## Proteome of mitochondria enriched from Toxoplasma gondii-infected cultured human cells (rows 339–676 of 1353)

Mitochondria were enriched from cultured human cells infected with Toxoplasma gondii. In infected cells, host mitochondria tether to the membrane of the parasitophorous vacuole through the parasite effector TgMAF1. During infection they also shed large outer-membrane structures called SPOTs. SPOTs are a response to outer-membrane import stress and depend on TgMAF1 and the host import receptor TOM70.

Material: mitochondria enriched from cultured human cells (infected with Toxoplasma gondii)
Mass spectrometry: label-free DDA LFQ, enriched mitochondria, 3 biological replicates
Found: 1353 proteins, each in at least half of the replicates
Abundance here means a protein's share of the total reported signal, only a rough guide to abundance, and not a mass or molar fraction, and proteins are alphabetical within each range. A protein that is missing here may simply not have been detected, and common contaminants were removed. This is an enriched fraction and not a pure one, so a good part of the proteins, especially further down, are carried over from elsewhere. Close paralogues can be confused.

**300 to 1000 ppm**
gene_name,organism,annotated_in
ACAA2,Homo sapiens,mitochondrion
ACAD9,Homo sapiens,mitochondrion
ACO2,Homo sapiens,mitochondrion
AGPS,Homo sapiens,peroxisome
ATP2A2,Homo sapiens,endoplasmic reticulum and sarcoplasmic reticulum membrane
ATP5MF,Homo sapiens,mitochondrion
BCAP31,Homo sapiens,endoplasmic reticulum
C1QB,Homo sapiens,secreted and cell surface
CCDC47,Homo sapiens,endoplasmic reticulum and rough endoplasmic reticulum membrane
CCDC51,Homo sapiens,mitochondrion
CHCHD1,Homo sapiens,mitochondrion and nucleus
CMSS1,Homo sapiens,
COA6,Homo sapiens,mitochondrion
COA7,Homo sapiens,mitochondrion
COX7A2L,Homo sapiens,mitochondrion
CPT2,Homo sapiens,mitochondrion
CYB5R1,Homo sapiens,membrane
DDOST,Homo sapiens,endoplasmic reticulum
DHODH,Homo sapiens,mitochondrion
DNAJA2,Homo sapiens,membrane
EIF2S3/EIF2S3B,Homo sapiens,cytoplasm and cytosol
ELAC2,Homo sapiens,mitochondrion and nucleus
EMD,Homo sapiens,nucleus
ETFDH,Homo sapiens,mitochondrion
FAU,Homo sapiens,cytoplasm and nucleus
FECH,Homo sapiens,mitochondrion
FIP1L1,Homo sapiens,nucleus
FUNDC2,Homo sapiens,mitochondrion and nucleus
GANAB,Homo sapiens,endoplasmic reticulum and Golgi
GFM1,Homo sapiens,mitochondrion
GTPBP10,Homo sapiens,nucleus and nucleolus
GTPBP6,Homo sapiens,
H2AC18/H2AC20,Homo sapiens,nucleus and chromosome
H2AZ2/H2AZ1,Homo sapiens,nucleus and chromosome
H2BC21,Homo sapiens,nucleus and chromosome
HADH,Homo sapiens,mitochondrion
HDHD5,Homo sapiens,
HK2,Homo sapiens,mitochondrion and cytoplasm
HNRNPA1/HNRNPA1L3,Homo sapiens,nucleus and cytoplasm
HSD17B4,Homo sapiens,peroxisome
HSDL2,Homo sapiens,peroxisome and mitochondrion
HYOU1,Homo sapiens,endoplasmic reticulum
IDH3G,Homo sapiens,mitochondrion
LARP4,Homo sapiens,cytoplasm and stress granule
LUC7L2,Homo sapiens,
MAP7,Homo sapiens,cytoplasm and perinuclear region
MAZ,Homo sapiens,nucleus
MCAT,Homo sapiens,mitochondrion
MCCC2,Homo sapiens,mitochondrion
MIEF1,Homo sapiens,mitochondrion
MRPL1,Homo sapiens,mitochondrion
MRPL10,Homo sapiens,mitochondrion
MRPL20,Homo sapiens,mitochondrion
MRPL21,Homo sapiens,mitochondrion
MRPL23,Homo sapiens,mitochondrion
MRPL30,Homo sapiens,mitochondrion
MRPL34,Homo sapiens,mitochondrion
MRPL35,Homo sapiens,mitochondrion
MRPL4,Homo sapiens,mitochondrion
MRPL41,Homo sapiens,mitochondrion
MRPL42,Homo sapiens,mitochondrion
MRPL44,Homo sapiens,mitochondrion
MRPL51,Homo sapiens,mitochondrion
MRPL53,Homo sapiens,mitochondrion
MRPL57,Homo sapiens,mitochondrion
MRPS10,Homo sapiens,mitochondrion
MRPS12,Homo sapiens,mitochondrion
MRPS14,Homo sapiens,mitochondrion
MRPS2,Homo sapiens,mitochondrion
MRPS27,Homo sapiens,cytoplasm and mitochondrion
MRPS6,Homo sapiens,mitochondrion
MTDH,Homo sapiens,endoplasmic reticulum and nucleus
MTPAP,Homo sapiens,cytoplasm and mitochondrion
MTX1,Homo sapiens,membrane and mitochondrion
NDUFA1,Homo sapiens,mitochondrion
NDUFB11,Homo sapiens,mitochondrion
NDUFB3,Homo sapiens,mitochondrion
NDUFC2/NDUFC2-KCTD14,Homo sapiens,mitochondrion
NDUFS4,Homo sapiens,mitochondrion
NDUFV2,Homo sapiens,mitochondrion
NFS1,Homo sapiens,mitochondrion and cytoplasm
NIPSNAP1,Homo sapiens,mitochondrion
NOA1,Homo sapiens,mitochondrion
NPM1,Homo sapiens,nucleus and nucleolus
NT5C3A,Homo sapiens,cytoplasm and endoplasmic reticulum
OTUD3,Homo sapiens,cytoplasm and nucleus
P4HB,Homo sapiens,endoplasmic reticulum and melanosome
PABPC4,Homo sapiens,cytoplasm
PCK2,Homo sapiens,mitochondrion
PDIA3,Homo sapiens,endoplasmic reticulum and melanosome
PDIA6,Homo sapiens,endoplasmic reticulum and cell membrane
PITRM1,Homo sapiens,mitochondrion
PNPT1,Homo sapiens,cytoplasm and mitochondrion
POLRMT,Homo sapiens,mitochondrion
PRMT5,Homo sapiens,cytoplasm and nucleus
PTCD3,Homo sapiens,mitochondrion
PTGES2,Homo sapiens,Golgi and cytoplasm
RAB11B,Homo sapiens,recycling endosome membrane and cytoplasmic vesicle
RACK1,Homo sapiens,cell membrane and cytoplasm
RCC1L,Homo sapiens,mitochondrion
RDH13,Homo sapiens,mitochondrion
RHOT2,Homo sapiens,mitochondrion
RPL12,Homo sapiens,cytoplasm
RPL22L1,Homo sapiens,
RPL34,Homo sapiens,cytoplasm and cytosol
RPL35,Homo sapiens,cytoplasm
RPL37A,Homo sapiens,cytoplasm
RPL5,Homo sapiens,cytoplasm and nucleus
RPLP0,Homo sapiens,nucleus and cytoplasm
RPLP1,Homo sapiens,
RPLP2,Homo sapiens,
RPS15,Homo sapiens,cytoplasm
RPS15A,Homo sapiens,cytoplasm and nucleus
RPS24,Homo sapiens,cytoplasm and nucleus
RPS26/RPS26P11,Homo sapiens,cytoplasm and cytosol
SCO1,Homo sapiens,mitochondrion
SCO2,Homo sapiens,mitochondrion
SLC25A4,Homo sapiens,mitochondrion and membrane
SND1,Homo sapiens,cytoplasm and nucleus
SRPRB,Homo sapiens,endoplasmic reticulum
SSR4,Homo sapiens,endoplasmic reticulum
SUCLA2,Homo sapiens,mitochondrion
SUCLG2,Homo sapiens,mitochondrion
TACO1,Homo sapiens,mitochondrion
TCOF1,Homo sapiens,nucleus and nucleolus
TDRKH,Homo sapiens,cytoplasm and mitochondrion
TFB2M,Homo sapiens,mitochondrion
TGGT1_203310,Toxoplasma gondii,
TGGT1_227280,Toxoplasma gondii,
TGGT1_286450,Toxoplasma gondii,
TGGT1_289300,Toxoplasma gondii,
TIMM10,Homo sapiens,mitochondrion
TIMM13,Homo sapiens,mitochondrion
TIMM23/TIMM23B,Homo sapiens,mitochondrion
TIMM29,Homo sapiens,mitochondrion
TIMM8A,Homo sapiens,mitochondrion
TIMM8B,Homo sapiens,mitochondrion
TIMMDC1,Homo sapiens,mitochondrion
TRIM21,Homo sapiens,cytoplasm and cytoplasmic vesicle
TUBB4B,Homo sapiens,cytoplasm and cytoskeleton
UPF3B,Homo sapiens,nucleus and cytoplasm
UQCC2,Homo sapiens,mitochondrion
UQCR10,Homo sapiens,mitochondrion
VAPA,Homo sapiens,endoplasmic reticulum and cell membrane

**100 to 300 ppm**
gene_name,matched_species,annotated_in
ABCB10,Homo sapiens,mitochondrion
ABCB7,Homo sapiens,mitochondrion
ABCF1,Homo sapiens,cytoplasm and nucleus
ACADSB,Homo sapiens,mitochondrion
ACOT2,Homo sapiens,mitochondrion
ACSL4,Homo sapiens,mitochondrion and peroxisome
ADAR,Homo sapiens,cytoplasm and nucleus
AK4,Homo sapiens,mitochondrion
ALDH2,Homo sapiens,mitochondrion
ALDH5A1,Homo sapiens,mitochondrion
ARL6IP4,Homo sapiens,nucleus and nucleolus
AURKAIP1,Homo sapiens,mitochondrion and nucleus
CALR,Homo sapiens,endoplasmic reticulum and cytoplasm
CDC5L,Homo sapiens,nucleus and cytoplasm
CEBPZOS,Homo sapiens,mitochondrion
CENPV,Homo sapiens,chromosome and centromere
CHDH,Homo sapiens,mitochondrion
CISD1,Homo sapiens,mitochondrion
CLPP,Homo sapiens,mitochondrion
CMC1,Homo sapiens,mitochondrion
CMC2,Homo sapiens,mitochondrion
COQ8A,Homo sapiens,mitochondrion
COX20,Homo sapiens,mitochondrion
CYB5B,Homo sapiens,mitochondrion
CYB5R3,Homo sapiens,endoplasmic reticulum and mitochondrion
DARS2,Homo sapiens,mitochondrion
DDX41,Homo sapiens,nucleus and cytoplasm
DIMT1,Homo sapiens,nucleus and nucleoplasm
DLST,Homo sapiens,mitochondrion and nucleus
DNAJB6,Homo sapiens,cytoplasm and perinuclear region
ECI2,Homo sapiens,mitochondrion and peroxisome
ECSIT,Homo sapiens,cytoplasm and nucleus
EEF1A1/EEF1A1P5,Homo sapiens,cytoplasm and nucleus
EIF1AX/EIF1AY,Homo sapiens,cytoplasm
EIF3A,Homo sapiens,cytoplasm
EIF3C/EIF3CL,Homo sapiens,cytoplasm
EIF3D,Homo sapiens,cytoplasm
EIF3G,Homo sapiens,cytoplasm and nucleus
EIF6,Homo sapiens,cytoplasm and nucleus
EMC1,Homo sapiens,endoplasmic reticulum
EPRS1,Homo sapiens,cytoplasm and cytosol
ERI1,Homo sapiens,cytoplasm and nucleus
ERLIN2,Homo sapiens,endoplasmic reticulum
EXD2,Homo sapiens,mitochondrion and nucleus
EXOG,Homo sapiens,mitochondrion
FAF2,Homo sapiens,cytoplasm and lipid droplet
FAM136A,Homo sapiens,
FAM204A,Homo sapiens,
FDXR,Homo sapiens,mitochondrion
G3BP1,Homo sapiens,cytoplasm and cytosol
G3BP2,Homo sapiens,cytoplasm and stress granule
GATD3,Homo sapiens,
GCAT,Homo sapiens,mitochondrion and nucleus
GCDH,Homo sapiens,mitochondrion
GDAP1,Homo sapiens,mitochondrion and cytoplasm
GLS,Homo sapiens,mitochondrion and cytoplasm
GPATCH1,Homo sapiens,
GSTK1,Homo sapiens,peroxisome
GTF2B,Homo sapiens,nucleus and chromosome
GTF2I,Homo sapiens,cytoplasm and nucleus
H1-4,Homo sapiens,nucleus and chromosome
H2AC6,Homo sapiens,nucleus and chromosome
H3C1/H3-4/H3-5,Homo sapiens,nucleus and chromosome
HARS2,Homo sapiens,mitochondrion
HIGD2A,Homo sapiens,mitochondrion
HMGN4,Homo sapiens,nucleus
HMOX2,Homo sapiens,microsome membrane and endoplasmic reticulum
HNRNPC,Homo sapiens,nucleus
HNRNPU,Homo sapiens,nucleus and chromosome
IDH2,Homo sapiens,mitochondrion
IRS4,Homo sapiens,cell membrane
LAP3,Homo sapiens,cytoplasm
LMNB1,Homo sapiens,nucleus
LTV1,Homo sapiens,cytoplasm
LYRM4,Homo sapiens,mitochondrion and nucleus
MAG1,Toxoplasma gondii,
MARCKSL1,Homo sapiens,cytoplasm and cytoskeleton
MAVS,Homo sapiens,mitochondrion and peroxisome
MCL1,Homo sapiens,membrane and cytoplasm
MCUR1,Homo sapiens,mitochondrion
MFF,Homo sapiens,mitochondrion and peroxisome
MFN2,Homo sapiens,mitochondrion
MGME1,Homo sapiens,mitochondrion
MICU1,Homo sapiens,mitochondrion
MICU2,Homo sapiens,mitochondrion
MMTAG2,Homo sapiens,
MORF4L1,Homo sapiens,nucleus
MORF4L2,Homo sapiens,nucleus
MPC2,Homo sapiens,mitochondrion
MRFAP1,Homo sapiens,nucleus and cytoplasm
MRPL12,Homo sapiens,mitochondrion
MRPL19,Homo sapiens,mitochondrion
MRPL49,Homo sapiens,mitochondrion
MRPL50,Homo sapiens,mitochondrion
MRPL52,Homo sapiens,mitochondrion
MRPL54,Homo sapiens,mitochondrion
MRPS30,Homo sapiens,mitochondrion
MRRF,Homo sapiens,mitochondrion
MTARC1,Homo sapiens,mitochondrion and membrane
MTFR1,Homo sapiens,mitochondrion
MTG1,Homo sapiens,mitochondrion
NCL,Homo sapiens,nucleus and nucleolus
NCLN,Homo sapiens,endoplasmic reticulum
NDUFAF1,Homo sapiens,mitochondrion
NDUFB8,Homo sapiens,mitochondrion
NDUFS6,Homo sapiens,mitochondrion
NHP2,Homo sapiens,nucleus and nucleolus
NIPSNAP2,Homo sapiens,mitochondrion
NKAP/NKAPL,Homo sapiens,nucleus
NME4,Homo sapiens,mitochondrion
NOB1,Homo sapiens,nucleus
NOMO1,Homo sapiens,endoplasmic reticulum
NSF,Homo sapiens,cytoplasm
NSUN2,Homo sapiens,nucleus and nucleolus
NTPCR,Homo sapiens,
OXA1L,Homo sapiens,mitochondrion
PCM1,Homo sapiens,cytoplasm and cytoskeleton
PCMT1,Homo sapiens,cytoplasm and cytosol
PDE12,Homo sapiens,mitochondrion
PDF,Homo sapiens,mitochondrion
PDHX,Homo sapiens,mitochondrion
PDIA4,Homo sapiens,endoplasmic reticulum and melanosome
PET100,Homo sapiens,membrane and mitochondrion
PISD,Homo sapiens,mitochondrion and cytoplasm
PMPCB,Homo sapiens,mitochondrion
POLDIP2,Homo sapiens,mitochondrion and nucleus
PPIA,Homo sapiens,cytoplasm and secreted
PPIB,Homo sapiens,virion and endoplasmic reticulum
PRC1,Homo sapiens,nucleus and cytoplasm
PRDX5,Homo sapiens,mitochondrion and cytoplasm
PRKCSH,Homo sapiens,endoplasmic reticulum
PRPF31,Homo sapiens,nucleus and cajal body
PTPN1,Homo sapiens,endoplasmic reticulum
RAB11FIP1,Homo sapiens,recycling endosome and cytoplasmic vesicle
RAB7A,Homo sapiens,cytoplasmic vesicle and phagosome membrane
RAN,Homo sapiens,nucleus and cytoplasm
RBM17,Homo sapiens,nucleus
RBM39,Homo sapiens,nucleus
RCN2,Homo sapiens,endoplasmic reticulum
RMDN3,Homo sapiens,mitochondrion and cytoplasm
RNF138,Homo sapiens,chromosome
ROMO1,Homo sapiens,mitochondrion
RPL36A,Homo sapiens,cytoplasm
RPL39P5/RPL39,Homo sapiens,
RPN2,Homo sapiens,endoplasmic reticulum
RPS27A,Homo sapiens,cytoplasm and nucleus
RPS28,Homo sapiens,cytoplasm and cytosol
RPSA,Homo sapiens,cell membrane and cytoplasm
RPUSD3,Homo sapiens,mitochondrion
RPUSD4,Homo sapiens,mitochondrion and nucleus
RRP1,Homo sapiens,nucleus and nucleolus
SART1,Homo sapiens,nucleus
SCCPDH,Homo sapiens,
SEC61B,Homo sapiens,endoplasmic reticulum
SERPINH1,Homo sapiens,endoplasmic reticulum
SFXN2,Homo sapiens,mitochondrion
SFXN4,Homo sapiens,mitochondrion
SLC25A19,Homo sapiens,mitochondrion
SMIM20,Homo sapiens,mitochondrion and secreted
SNRPD1,Homo sapiens,cytoplasm and cytosol
SOD2,Homo sapiens,mitochondrion
SPCS2,Homo sapiens,endoplasmic reticulum
SRP72,Homo sapiens,cytoplasm and endoplasmic reticulum
SRPRA,Homo sapiens,endoplasmic reticulum
SRRM1,Homo sapiens,nucleus
SUPV3L1,Homo sapiens,nucleus and mitochondrion
TARS2,Homo sapiens,mitochondrion
TBL2,Homo sapiens,
TBRG4,Homo sapiens,mitochondrion
TECR,Homo sapiens,endoplasmic reticulum
TGGT1_227620,Toxoplasma gondii,
TGGT1_233460,Toxoplasma gondii,
TGGT1_239260,Toxoplasma gondii,
TGGT1_270380,Toxoplasma gondii,
TGGT1_271050,Toxoplasma gondii,
TGGT1_305160,Toxoplasma gondii,
TGGT1_305520,Toxoplasma gondii,
TGGT1_410360,Toxoplasma gondii,
TIMM10B,Homo sapiens,mitochondrion
TIMM17A,Homo sapiens,mitochondrion
TIMM17B,Homo sapiens,mitochondrion
TMED10,Homo sapiens,endoplasmic reticulum and Golgi
TMEM126B,Homo sapiens,mitochondrion
TMX1,Homo sapiens,endoplasmic reticulum and mitochondrion
TOP1,Homo sapiens,nucleus and nucleolus
TRABD,Homo sapiens,
TRUB2,Homo sapiens,mitochondrion
UQCC6,Homo sapiens,mitochondrion
UTP14A,Homo sapiens,nucleus and nucleolus
UTP18,Homo sapiens,nucleus and nucleolus
VAPB,Homo sapiens,endoplasmic reticulum
WARS2,Homo sapiens,mitochondrion
YBX1,Homo sapiens,cytoplasm and nucleus
ZNF593,Homo sapiens,nucleus and nucleolus